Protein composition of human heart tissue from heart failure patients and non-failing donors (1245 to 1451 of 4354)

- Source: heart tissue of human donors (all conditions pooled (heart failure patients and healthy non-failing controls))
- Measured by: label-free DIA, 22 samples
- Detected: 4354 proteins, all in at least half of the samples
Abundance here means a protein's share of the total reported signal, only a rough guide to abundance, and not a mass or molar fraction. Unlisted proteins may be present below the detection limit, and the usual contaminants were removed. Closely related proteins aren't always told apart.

symbol	protein id	abundance (ppm)
ELAVL1	Q15717	43
DDX17	Q92841	43
NSFL1C	Q9UNZ2	43
MAP2K1	Q02750	43
CNN1	P51911	43
PSMD11	O00231	43
SPRYD4	Q8WW59	43
MYDGF	Q969H8	43
NUCKS1	Q9H1E3	43
CA3	P07451	42
MRPS7	Q9Y2R9	42
LEMD2	Q8NC56	42
TMEM143	Q96AN5	42
HDHD2	Q9H0R4	42
SEC22B	O75396	42
ITIH4	Q14624	42
TAX1BP3	O14907	42
SCARB2	Q14108	42
MYLK3	Q32MK0	42
AKR1C3	P42330	42
RUVBL2	Q9Y230	42
OTUB1	Q96FW1	42
SPG7	Q9UQ90	42
NPM1	P06748	42
CTSG	P08311	42
NME3	Q13232	42
COPS2	P61201	42
MLEC	Q14165	42
ABCB7	O75027	42
ACAA1	P09110	42
HARS2	P49590	41
LBP	P18428	41
S100A10	P60903	41
DAND5	Q8N907	41
PNPO	Q9NVS9	41
ATP1B3	P54709	41
ANXA4	P09525	41
PLS3	P13797	41
ARF4	P18085	41
AGRN	O00468	41
FAHD2A	Q96GK7	41
ARPC5L	Q9BPX5	41
STT3A	P46977	41
SND1	Q7KZF4	41
SUB1	P53999	41
RHOA	P61586	41
THEM6	Q8WUY1	41
PABPN1	Q86U42	41
COBL	O75128	41
HDGFL3	Q9Y3E1	41
H1-10	Q92522	41
NHLRC2	Q8NBF2	40
HRG	P04196	40
IBA57	Q5T440	40
SMCR8	Q8TEV9	40
SNX12	Q9UMY4	40
PCYT2	Q99447	40
TMEM11	P17152	40
UBE2D1	P51668	40
ATP6V1A	P38606	40
COX17	Q14061	40
PLPBP	O94903	40
DARS2	Q6PI48	40
MRPS12	O15235	40
DHRS7B	Q6IAN0	40
SET	Q01105	40
SMYD2	Q9NRG4	40
PEPD	P12955	40
DTNA	Q9Y4J8	40
FDPS	P14324	40
NDRG1	Q92597	40
EIF4E	P06730	39
NLRX1	Q86UT6	39
MRPS18B	Q9Y676	39
ANG	P03950	39
NAA15	Q9BXJ9	39
YBX3	P16989	39
CDS2	O95674	39
RAB12	Q6IQ22	39
PDIA4	P13667	39
AEBP1	Q8IUX7	39
SAA4	P35542	39
LTBP4	Q8N2S1	39
MAT2B	Q9NZL9	39
NUDT4	Q9NZJ9	39
CORO6	Q6QEF8	39
SYNGR2	O43760	39
NIT1	Q86X76	39
SLC25A1	P53007	39
ALDH1B1	P30837	39
KARS1	Q15046	39
COA6	Q5JTJ3	39
HECTD1	Q9ULT8	39
SRSF1	Q07955	39
PAM16	Q9Y3D7	38
POLR3A	O14802	38
PDE1C	Q14123	38
MCAM	P43121	38
CSRP1	P21291	38
MRPS23	Q9Y3D9	38
HLA-B	P01889	38
RUVBL1	Q9Y265	38
STARD7	Q9NQZ5	38
MYO18A	Q92614	38
MRPS28	Q9Y2Q9	38
PABPC1	P11940	38
DYNC1LI1	Q9Y6G9	38
RHOT1	Q8IXI2	38
PPT1	P50897	38
SORD	Q00796	38
TARS1	P26639	38
MVP	Q14764	38
MTAP	Q13126	38
TM7SF2	O76062	38
FLOT1	O75955	38
ARCN1	P48444	38
CSNK1A1	P48729	38
VBP1	P61758	38
CCDC127	Q96BQ5	38
SAR1B	Q9Y6B6	38
ARPC5	O15511	38
MRPS11	P82912	38
SEC23A	Q15436	37
ACSS3	Q9H6R3	37
RTCA	O00442	37
CD9	P21926	37
CACNA2D1	P54289	37
MRPL15	Q9P015	37
GRB2	P62993	37
LTBP2	Q14767	37
CMC2	Q9NRP2	37
SNRPE	P62304	37
MRPL12	P52815	37
TMED9	Q9BVK6	37
ARHGDIB	P52566	37
AP2B1	P63010	37
HMGB2	P26583	37
RBM3	P98179	37
AKR1A1	P14550	37
EMC7	Q9NPA0	37
LRPAP1	P30533	37
RAD23B	P54727	37
PIN1	Q13526	37
ECHDC1	Q9NTX5	37
ETHE1	O95571	37
SPR	P35270	37
RAP1A	P62834	37
MRPS25	P82663	37
PFDN1	O60925	37
KHDRBS1	Q07666	37
SLC4A3	P48751	37
PSMD7	P51665	36
PDK2	Q15119	36
RALA	P11233	36
CLGN	O14967	36
SH3BGRL3	Q9H299	36
HSPA12B	Q96MM6	36
MT1X	P80297	36
MAIP1	Q8WWC4	36
MYZAP	P0CAP1	36
USP5	P45974	36
MEMO1	Q9Y316	36
MATR3	P43243	36
BCKDHB	P21953	36
FLNB	O75369	36
PITRM1	Q5JRX3	36
AHSA1	O95433	36
NAXD	Q8IW45	36
CHCHD2	Q9Y6H1	36
MRPL9	Q9BYD2	36
PDPR	Q8NCN5	36
TIMM13	Q9Y5L4	36
EIF3C	Q99613	36
SGSH	P51688	36
HNRNPH3	P31942	35
OPLAH	O14841	35
BPNT1	O95861	35
STT3B	Q8TCJ2	35
PDE6D	O43924	35
TFG	Q92734	35
RAB9A	P51151	35
LYRM7	Q5U5X0	35
SAA1	P0DJI8	35
ASS1	P00966	35
USO1	O60763	35
ART3	Q13508	35
RPN2	P04844	35
F2	P00734	34
AIMP1	Q12904	34
EDF1	O60869	34
MSRB3	Q8IXL7	34
DCTN2	Q13561	34
PACSIN2	Q9UNF0	34
SPEG	Q15772	34
IQGAP1	P46940	34
GMFB	P60983	34
PECAM1	P16284	34
QARS1	P47897	34
RER1	O15258	34
PPP5C	P53041	34
CFI	P05156	34
PARS2	Q7L3T8	34
MYO15B	Q96JP2	34
SARS1	P49591	34
EIF3D	O15371	34
PSMC6	P62333	34
TPP2	P29144	34